P19753 (Parvalbumin, thymic), Gallus gallus

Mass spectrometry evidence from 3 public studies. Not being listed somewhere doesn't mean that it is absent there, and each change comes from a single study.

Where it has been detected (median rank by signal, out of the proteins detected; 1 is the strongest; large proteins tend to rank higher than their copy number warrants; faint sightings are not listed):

  breast muscle	no. 89 of 400 (1 study)
  skeletal muscle	no. 290 of 1000 (1 study)
  blood plasma	no. 440 of 660 (1 study)